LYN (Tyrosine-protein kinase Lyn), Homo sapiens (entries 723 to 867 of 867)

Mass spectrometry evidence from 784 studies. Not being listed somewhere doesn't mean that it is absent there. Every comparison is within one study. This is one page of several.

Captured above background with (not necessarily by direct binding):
- PLD3-FLAG pull-down vs untagged PLD3 control — anti-FLAG pull-downs from human HEK293T cells co-expressing PLD3 and FICD — quantified only in PLD3-FLAG bait (n=3)
- anti-AAK1 IP from wild-type vs AAK1 knockout cells — anti-AAK1 immunoprecipitates from human hTERT RPE1 cells — 4.7× (n=4)
- Flag-UBL3 pull-down vs Flag-UBL3 C113/114A mutant pull-down — anti-FLAG pull-downs from human MDA-MB-231 cells — quantified only in Flag-UBL3 (n=3)
- galectin-9 IP vs isotype IgG IP — anti-galectin-9 immunoprecipitates from human monocyte-derived dendritic cells vs anti-IgG isotype control immunoprecipitates from human monocyte-derived dendritic cells — quantified only in Gal9 IP (n=3)
- XO44 probe vs DMSO without probe — streptavidin pull-downs from human MV4-11 cells — 560× (n=2)
- XO44 probe vs no-probe vehicle — XO44 probe pull-downs from human MV4-11 cells — quantified only in Probe only (n=2)
- XO44 probe vs no probe — XO44 probe pull-downs from human MV4-11 cells — quantified only in Probe only (n=2)
- 1 µM XO44 probe vs no probe (DMSO only) — XO44 probe pull-downs from human MV4-11 cells — quantified only in Probe only (n=2)
- MSLN immunoprecipitation in wild-type vs MSLN knockout cells — anti-mesothelin immunoprecipitates from human NOMO-1 acute myeloid leukemia cells — 7.1× (n=5)

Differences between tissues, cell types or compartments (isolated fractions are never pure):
- primary adipocytes vs stromal vascular fraction — Homo sapiens — 3.2× lower (n=7)
- density fraction 4 (endo-lysosomal-enriched EVs) vs fraction 1 (plasma membrane-enriched EVs) — extracellular vesicles isolated by density gradient from postmortem brain tissue of individuals with Alzheimer's disease — 2.5× higher (n=8)
- immune-enriched vs tumor-enriched cellular neighborhood — archival FFPE triple-negative breast cancer tissue, laser-microdissected cellular neighborhoods — 2.3× higher (n=4)
- P1 subpopulation vs unfractionated bulk sEVs — Homo sapiens cardiac progenitor cells extracellular vesicles — 4.9× higher (n=4)
- P2 subpopulation vs unfractionated bulk sEVs — Homo sapiens cardiac progenitor cells extracellular vesicles — 2.9× higher (n=4)
- P1 vs P2 subpopulation — small extracellular vesicles from human cardiac progenitor cell cultures, SEC-separated — 1.9× higher (n=4)
- membrane/organelle fraction vs cytosol, resting cells — Homo sapiens CD4+ T cells — 2.6× higher (n=3)
- isolated cerebral vessels vs bulk cortical tissue — cortical brain tissue of healthy adult humans — 3.3× higher (n=4)
- exomeres vs extracellular vesicle pellet, 2D culture — conditioned medium of human DiFi colorectal cancer cells — quantified only in EV pellet 2D (n=3)
- supermeres vs extracellular vesicle pellet, 2D culture — conditioned medium of human DiFi colorectal cancer cells — quantified only in EV pellet 2D (n=3)
- heavy EVs vs small EVs — conditioned medium of human DiFi colorectal cancer cells grown in a 3D hollow-fiber bioreactor — 7× lower (n=4)
- non-vesicular fraction vs small EVs — conditioned medium of human DiFi colorectal cancer cells grown in a 3D hollow-fiber bioreactor — quantified only in Small EVs (n=4)
- fibroblasts vs iPSCs — Homo sapiens — 1.8× lower (n=3)
- foreskin fibroblasts vs HS980 embryonic stem cells — Homo sapiens — 1.4× lower (n=3)
- nuclear vs cytoplasmic fraction, mock-infected — Homo sapiens foreskin fibroblasts — 13× higher (n=3)
- plasma membrane vs crude membrane in HBMEC/ciB cells — Homo sapiens HBMEC/ciB cells — 1.7× higher (n=3)
- HBMEC/ciB vs hCMEC/D3 plasma membrane — Homo sapiens plasma membrane — 1.6× higher (n=3)
- plasma membrane vs crude membrane in hCMEC/D3 cells — Homo sapiens hCMEC/D3 cells — 1.6× higher (n=3)
- immortalized HCMEC/D3 cells vs primary HBMVEC — Homo sapiens — 4.2× lower (n=3)
- microsomes vs cell lysate — human HEK293T cells expressing cleavable epitope-tagged SEC61b — 1.3× lower (n=3)
- HT-29 cells vs iPSCs — Homo sapiens — 3.1× lower (n=3)
- liver sinusoidal endothelial cells vs hepatocytes — Homo sapiens — 8.8× higher (n=3)
- low-density vs normal-density neutrophils, both from G-CSF-treated donors — Homo sapiens — 3.5× lower (n=6)
- low-density vs normal-density neutrophils, both after surgery — Homo sapiens — 2.8× lower (n=4)
- MoVes vs small EVs — extracellular vesicles from human MDA-MB-231 breast cancer cells — 1.6× lower (n=3)
- monocytes vs CD8+ T cells — Homo sapiens — 8.2× higher (n=4)
- islets vs exocrine tissue, non-pregnant — Homo sapiens — 2.3× lower (n=6)
- stroma vs tumor epithelium — Homo sapiens — 2.2× lower (n=15)
- RKO cells vs iPSCs — Homo sapiens — 1.9× higher (n=3)
- skull vs pelvis — Homo sapiens — 1.6× lower (n=15)
- small extracellular vesicles vs cell lysate — human SW480 colorectal cancer cells — 9.1× higher (n=3)
- large extracellular vesicles vs cell lysate — human SW480 colorectal cancer cells — 6.2× higher (n=3)
- small extracellular vesicles vs cell lysate — human SW620 colorectal cancer cells — quantified only in SW620 sEV (n=3)
- large extracellular vesicles vs cell lysate — human SW620 colorectal cancer cells — quantified only in SW620 lEV (n=3)
- small membrane-bound remnants vs cell lysate — human SW620 colorectal cancer cells — quantified only in SW620 sMB-R (n=3)
- extracellular vesicles vs whole cell lysate — Homo sapiens trophectoderm stem cells — 170× higher (n=6)

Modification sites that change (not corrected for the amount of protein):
- K162 ubiquitination (GlyGly on lysine) (P07948): CSK inhibitor (5 min) vs DMSO — human TMD8 B-cell lymphoma cells — 23× higher (n=2)
- K162 ubiquitination (GlyGly on lysine) (P07948): CSK inhibitor (15 min) vs DMSO — human TMD8 B-cell lymphoma cells — 13× higher (n=2)
- K162 ubiquitination (GlyGly on lysine) (P07948): 3-IB-PP1 (5 min) vs DMSO — human TMD8 B-cell lymphoma cells expressing analog-sensitive CSK-T266G — 8.1× higher (n=3)
- K162 ubiquitination (GlyGly on lysine) (P07948): 3-IB-PP1 (15 min) vs DMSO — human TMD8 B-cell lymphoma cells expressing analog-sensitive CSK-T266G — 4.2× higher (n=3)
- K181 ubiquitination (GlyGly on lysine) (P07948): CSK inhibitor (5 min) vs DMSO — human TMD8 B-cell lymphoma cells — 5.9× higher (n=2)
- K181 ubiquitination (GlyGly on lysine) (P07948): CSK inhibitor (15 min) vs DMSO — human TMD8 B-cell lymphoma cells — 7.5× higher (n=2)
- K20 ubiquitylation (GlyGly on lysine) (P07948): atrial fibrillation vs sinus rhythm — left atrial appendage tissue of patients undergoing cardiac valve surgery — 1.6× higher (n=3)
- K20 ubiquitination (GlyGly on lysine) (P07948): CSK inhibitor (5 min) vs DMSO — human TMD8 B-cell lymphoma cells — 29× higher (n=2)
- K20 ubiquitination (GlyGly on lysine) (P07948): CSK inhibitor (15 min) vs DMSO — human TMD8 B-cell lymphoma cells — 7.4× higher (n=2)
- K20 ubiquitination (GlyGly on lysine) (P07948): 3-IB-PP1 (5 min) vs DMSO — human TMD8 B-cell lymphoma cells expressing analog-sensitive CSK-T266G — 5.2× higher (n=3)
- K20 ubiquitination (GlyGly on lysine) (P07948): 3-IB-PP1 (15 min) vs DMSO — human TMD8 B-cell lymphoma cells expressing analog-sensitive CSK-T266G — 2× higher (n=3)
- K213 ubiquitination (GlyGly on lysine) (P07948): CSK inhibitor (5 min) vs DMSO — human TMD8 B-cell lymphoma cells — 12× higher (n=2)
- K213 ubiquitination (GlyGly on lysine) (P07948): CSK inhibitor (15 min) vs DMSO — human TMD8 B-cell lymphoma cells — 11× higher (n=2)
- K213 ubiquitination (GlyGly on lysine) (P07948): 3-IB-PP1 (5 min) vs DMSO — human TMD8 B-cell lymphoma cells expressing analog-sensitive CSK-T266G — 7× higher (n=3)
- K213 ubiquitination (GlyGly on lysine) (P07948): 3-IB-PP1 (15 min) vs DMSO — human TMD8 B-cell lymphoma cells expressing analog-sensitive CSK-T266G — 4× higher (n=3)
- K248 GlyGly(K) remnant of ubiquitin and ISG15 conjugation (P07948): ISG15 knockdown vs control — lipid droplets isolated from oleic acid-treated, Mycobacterium tuberculosis-infected human THP-1 macrophages — 2.3× lower (n=3)
- K278 ubiquitination (GlyGly on lysine) (P07948): CSK inhibitor (5 min) vs DMSO — human TMD8 B-cell lymphoma cells — 16× higher (n=2)
- K278 ubiquitination (GlyGly on lysine) (P07948): CSK inhibitor (15 min) vs DMSO — human TMD8 B-cell lymphoma cells — 14× higher (n=2)
- K278 ubiquitination (GlyGly on lysine) (P07948): 3-IB-PP1 (5 min) vs DMSO — human TMD8 B-cell lymphoma cells expressing analog-sensitive CSK-T266G — 8× higher (n=3)
- K278 ubiquitination (GlyGly on lysine) (P07948): 3-IB-PP1 (15 min) vs DMSO — human TMD8 B-cell lymphoma cells expressing analog-sensitive CSK-T266G — 4.3× higher (n=3)
- K324 ubiquitination (GlyGly on lysine) (P07948): CSK inhibitor (5 min) vs DMSO — human TMD8 B-cell lymphoma cells — 3.8× higher (n=2)
- K332 ubiquitination (GlyGly on lysine) (P07948): 3-IB-PP1 (5 min) vs DMSO — human TMD8 B-cell lymphoma cells expressing analog-sensitive CSK-T266G — 3.5× higher (n=3)
- K338 ubiquitination (GlyGly on lysine) (P07948): CSK inhibitor (5 min) vs DMSO — human TMD8 B-cell lymphoma cells — 27× higher (n=2)
- K338 ubiquitination (GlyGly on lysine) (P07948): CSK inhibitor (15 min) vs DMSO — human TMD8 B-cell lymphoma cells — 25× higher (n=2)
- K338 ubiquitination (GlyGly on lysine) (P07948): 3-IB-PP1 (5 min) vs DMSO — human TMD8 B-cell lymphoma cells expressing analog-sensitive CSK-T266G — 6.9× higher (n=3)
- K338 ubiquitination (GlyGly on lysine) (P07948): 3-IB-PP1 (15 min) vs DMSO — human TMD8 B-cell lymphoma cells expressing analog-sensitive CSK-T266G — 3.9× higher (n=3)
- K382 ubiquitination (GlyGly on lysine) (P07948): 3-IB-PP1 (5 min) vs DMSO — human TMD8 B-cell lymphoma cells expressing analog-sensitive CSK-T266G — 6× higher (n=3)
- K40 ubiquitination (GlyGly on lysine) (P07948): CSK inhibitor (5 min) vs DMSO — human TMD8 B-cell lymphoma cells — 39× higher (n=2)
- K40 ubiquitination (GlyGly on lysine) (P07948): CSK inhibitor (15 min) vs DMSO — human TMD8 B-cell lymphoma cells — 17× higher (n=2)
- K40 ubiquitination (GlyGly on lysine) (P07948): 3-IB-PP1 (5 min) vs DMSO — human TMD8 B-cell lymphoma cells expressing analog-sensitive CSK-T266G — 9.2× higher (n=3)
- K40 ubiquitination (GlyGly on lysine) (P07948): 3-IB-PP1 (15 min) vs DMSO — human TMD8 B-cell lymphoma cells expressing analog-sensitive CSK-T266G — 2.4× higher (n=3)
- K408 ubiquitination (GlyGly on lysine) (P07948): 3-IB-PP1 (5 min) vs DMSO — human TMD8 B-cell lymphoma cells expressing analog-sensitive CSK-T266G — 4.9× higher (n=3)
- K477 ubiquitination (GlyGly on lysine) (P07948): CSK inhibitor (5 min) vs DMSO — human TMD8 B-cell lymphoma cells — 1.7× higher (n=2)
- K9 ubiquitination (GlyGly on lysine) (P07948): CSK inhibitor (5 min) vs DMSO — human TMD8 B-cell lymphoma cells — 7.5× higher (n=2)
- K9 ubiquitination (GlyGly on lysine) (P07948): 3-IB-PP1 (5 min) vs DMSO — human TMD8 B-cell lymphoma cells expressing analog-sensitive CSK-T266G — 3.5× higher (n=3)
- K9 ubiquitination (GlyGly on lysine) (P07948): 3-IB-PP1 (15 min) vs DMSO — human TMD8 B-cell lymphoma cells expressing analog-sensitive CSK-T266G — 2.2× higher (n=3)
- S11 phosphorylation (P07948): hypoxia and glucose deprivation vs normoxia and glucose-replete — human 5637 bladder cancer cells — 5.5× higher (n=3)
- S11 phosphorylation (P07948): CT45 siRNA vs control siRNA, untreated — human 59M ovarian cancer cells — 1.6× higher (n=4)
- S11 phosphorylation (P07948): rapamycin vs DMSO, both with anti-IgM — human BL-2 Burkitt lymphoma cells — 1.8× higher (n=2)
- S11 phosphorylation (P07948): 10% serum (10 min) vs untreated — human ML-1 cells — 5.2× lower (n=4)
- S11 phosphorylation (P07948): vvDD-IL2 vaccinia virus infection vs mock — human PANC-1 pancreatic carcinoma cells — 1.3× lower (n=4)
- S11 phosphorylation (P07948): SCF (8 min) vs untreated — human skin-derived mast cells cultured from skin — 13× lower (n=3)
- S11 phosphorylation (P07948): 4 days vs 0 min of differentiation — human pluripotent stem cells differentiating into cerebral organoids — 1.6× lower (n=4)
- S11 phosphorylation (P07948): 8 days vs 0 min of differentiation — human pluripotent stem cells differentiating into cerebral organoids — 1.8× lower (n=4)
- S13 phosphorylation (P07948): USP7 inhibitor (2 h) vs untreated — human retinal pigment epithelial cells — 1.3× lower (n=3)
- S13 phosphorylation (P07948): USP7 inhibitor (4 h) vs untreated — human retinal pigment epithelial cells — 1.5× lower (n=2)
- S13 phosphorylation (P07948): okadaic acid vs untreated — human retinal pigment epithelial cells — 1.5× lower (n=3)
- S13 phosphorylation (P07948): 4 days vs 0 min of differentiation — human pluripotent stem cells differentiating into cerebral organoids — 2.1× lower (n=4)
- S13 phosphorylation (P07948): 8 days vs 0 min of differentiation — human pluripotent stem cells differentiating into cerebral organoids — 2.6× lower (n=4)
- S38 phosphorylation (P07948): 30 min anti-IgM stimulation vs unstimulated, both with DMSO solvent — human BL-2 Burkitt lymphoma cells — 2.3× higher (n=2)
- T504 phosphorylation (P07948): differentiated adipocytes (solvent) vs preadipocytes — differentiated human SGBS adipocytes at day 12 vs human SGBS preadipocytes — quantified only in solvent (n=4)
- Y193 phosphotyrosine (P07948): CRP-XL (10 µg/ml, 5 min) vs resting — washed blood platelets from healthy adult volunteers — 1.5× lower (n=5)
- Y193 tyrosine phosphorylation (P07948): CSK inhibitor (15 min) vs DMSO — human HBL1 B-cell lymphoma cells — 1.7× lower (n=3)
- Y193 tyrosine phosphorylation (P07948): CSK inhibitor (120 min) vs DMSO — human HBL1 B-cell lymphoma cells — 1.6× lower (n=3)
- Y194 phosphotyrosine (P07948): CRP-XL (10 µg/ml, 5 min) vs resting — washed blood platelets from healthy adult volunteers — 1.5× lower (n=5)
- Y194 tyrosine phosphorylation (P07948): CSK inhibitor (15 min) vs DMSO — human DOHH2 B-cell lymphoma cells — 1.9× higher (n=3)
- Y194 tyrosine phosphorylation (P07948): CSK inhibitor (120 min) vs DMSO — human DOHH2 B-cell lymphoma cells — 1.6× lower (n=3)
- Y194 tyrosine phosphorylation (P07948): CSK inhibitor (15 min) vs DMSO — human HBL1 B-cell lymphoma cells — 1.5× lower (n=3)
- Y194 tyrosine phosphorylation (P07948): CSK inhibitor (120 min) vs DMSO — human HBL1 B-cell lymphoma cells — 1.9× lower (n=3)
- Y194 phosphorylation (P07948): imatinib-resistant ImR vs parental K562, both drug-free — human K562 chronic myeloid leukemia cells and their imatinib-resistant derivative ImR — 3× lower (n=4)
- Y194 phosphorylation (P07948): pancreatic tumor vs non-tumor tissue — human pancreatic tissue — 3.5× lower (n=15)
- Y194 tyrosine phosphorylation (P07948): CSK inhibitor (120 min) vs DMSO — human TMD8 B-cell lymphoma cells — 1.9× lower (n=3)
- Y265 phosphotyrosine (P07948): CRP-XL (10 µg/ml, 5 min) vs resting — washed blood platelets from healthy adult volunteers — 1.4× lower (n=5)
- Y265 tyrosine phosphorylation (P07948): CSK inhibitor (120 min) vs DMSO — human DOHH2 B-cell lymphoma cells — 1.9× lower (n=3)
- Y265 tyrosine phosphorylation (P07948): 3-IB-PP1 (120 min) vs DMSO — human TMD8 B-cell lymphoma cells expressing analog-sensitive CSK-T266G — 1.8× lower (n=2)
- Y265 phosphotyrosine (P07948): ETC-159 (56 h) vs vehicle — orthotopic xenograft tumours of human HPAF-II pancreatic cancer cells in NSG mice — 1.8× lower (n=5)
- Y306 tyrosine phosphorylation (P07948): CSK inhibitor (15 min) vs DMSO — human TMD8 B-cell lymphoma cells — 2.7× lower (n=3)
- Y306 tyrosine phosphorylation (P07948): CSK inhibitor (120 min) vs DMSO — human TMD8 B-cell lymphoma cells — 2.8× lower (n=3)
- Y306 phosphotyrosine (P07948): ETC-159 (56 h) vs vehicle — orthotopic xenograft tumours of human HPAF-II pancreatic cancer cells in NSG mice — 1.9× lower (n=5)
- Y316 tyrosine phosphorylation (P07948): CSK inhibitor (15 min) vs DMSO — human HBL1 B-cell lymphoma cells — 2× lower (n=3)
- Y32 tyrosine phosphorylation (P07948): CSK inhibitor (15 min) vs DMSO — human DOHH2 B-cell lymphoma cells — 4.8× higher (n=3)
- Y32 tyrosine phosphorylation (P07948): CSK inhibitor (120 min) vs DMSO — human DOHH2 B-cell lymphoma cells — 7× higher (n=3)
- Y32 tyrosine phosphorylation (P07948): 3-IB-PP1 (15 min) vs DMSO — human TMD8 B-cell lymphoma cells expressing analog-sensitive CSK-T266G — 8.4× higher (n=2)
- Y32 tyrosine phosphorylation (P07948): 3-IB-PP1 (120 min) vs DMSO — human TMD8 B-cell lymphoma cells expressing analog-sensitive CSK-T266G — 2× lower (n=2)
- Y32 tyrosine phosphorylation (P07948): CSK inhibitor (15 min) vs DMSO — human TMD8 B-cell lymphoma cells — 13× higher (n=3)
- Y32 tyrosine phosphorylation (P07948): CSK inhibitor (120 min) vs DMSO — human TMD8 B-cell lymphoma cells — 2.5× higher (n=3)
- Y321 phosphotyrosine (P07948): CRP-XL (10 µg/ml, 5 min) vs resting — washed blood platelets from healthy adult volunteers — 2.1× lower (n=5)
- Y397 phosphotyrosine (P07948): CRP-XL (10 µg/ml, 5 min) vs resting — washed blood platelets from healthy adult volunteers — 1.3× lower (n=5)
- Y397 phosphorylation (P07948): imatinib-resistant ImR vs parental K562, both drug-free — human K562 chronic myeloid leukemia cells and their imatinib-resistant derivative ImR — 4.1× lower (n=4)
- Y460 tyrosine phosphorylation (P07948): 3-IB-PP1 (15 min) vs DMSO — human TMD8 B-cell lymphoma cells expressing analog-sensitive CSK-T266G — 7.4× higher (n=2)
- Y460 tyrosine phosphorylation (P07948): 3-IB-PP1 (120 min) vs DMSO — human TMD8 B-cell lymphoma cells expressing analog-sensitive CSK-T266G — 3.3× higher (n=2)
- Y460 tyrosine phosphorylation (P07948): CSK inhibitor (15 min) vs DMSO — human TMD8 B-cell lymphoma cells — 5.2× higher (n=3)
- Y460 tyrosine phosphorylation (P07948): CSK inhibitor (120 min) vs DMSO — human TMD8 B-cell lymphoma cells — 2× higher (n=3)
- Y473 tyrosine phosphorylation (P07948): CSK inhibitor (120 min) vs DMSO — human DOHH2 B-cell lymphoma cells — 1.5× lower (n=3)
- Y473 tyrosine phosphorylation (P07948): CSK inhibitor (15 min) vs DMSO — human HBL1 B-cell lymphoma cells — 1.8× lower (n=3)
- Y473 phosphorylation (P07948): imatinib-resistant ImR vs parental K562, both drug-free — human K562 chronic myeloid leukemia cells and their imatinib-resistant derivative ImR — 3.1× lower (n=4)
- Y473 phosphotyrosine (P07948): BTK L528W vs wild-type BTK, both DMSO-treated — human TMD8 lymphoma cells expressing BTK — 1.8× lower (n=2)
- Y473 phosphotyrosine (P07948): pirtobrutinib vs DMSO in wild-type BTK cells — human TMD8 lymphoma cells expressing BTK — 2.1× higher (n=2)
- Y473 phosphotyrosine (P07948): pirtobrutinib vs DMSO in BTK L528W cells — human TMD8 lymphoma cells expressing BTK — 1.7× higher (n=3)
- Y473 phosphotyrosine (P07948): ETC-159 (56 h) vs vehicle — orthotopic xenograft tumours of human HPAF-II pancreatic cancer cells in NSG mice — 1.7× higher (n=5)
- Y508 phosphotyrosine (P07948): CRP-XL (10 µg/ml, 5 min) vs resting — washed blood platelets from healthy adult volunteers — 1.4× lower (n=5)
- Y508 tyrosine phosphorylation (P07948): CSK inhibitor (15 min) vs DMSO — human DOHH2 B-cell lymphoma cells — 2× lower (n=3)
- Y508 tyrosine phosphorylation (P07948): CSK inhibitor (120 min) vs DMSO — human DOHH2 B-cell lymphoma cells — 5.6× lower (n=3)
- Y508 tyrosine phosphorylation (P07948): CSK inhibitor (15 min) vs DMSO — human HBL1 B-cell lymphoma cells — 3.2× lower (n=3)
- Y508 tyrosine phosphorylation (P07948): CSK inhibitor (120 min) vs DMSO — human HBL1 B-cell lymphoma cells — 7× lower (n=3)
- Y508 phosphorylation (P07948): cisplatin for 24 h vs untreated, V5 control cells — human OVCAR5 ovarian cancer cells — quantified only in V5 untreated (n=4)
- Y508 tyrosine phosphorylation (P07948): 3-IB-PP1 (15 min) vs DMSO — human TMD8 B-cell lymphoma cells expressing analog-sensitive CSK-T266G — 2.7× lower (n=2)
- Y508 tyrosine phosphorylation (P07948): 3-IB-PP1 (120 min) vs DMSO — human TMD8 B-cell lymphoma cells expressing analog-sensitive CSK-T266G — 4.2× lower (n=2)
- Y508 tyrosine phosphorylation (P07948): CSK inhibitor (15 min) vs DMSO — human TMD8 B-cell lymphoma cells — 2.5× lower (n=3)
- Y508 tyrosine phosphorylation (P07948): CSK inhibitor (120 min) vs DMSO — human TMD8 B-cell lymphoma cells — 4× lower (n=3)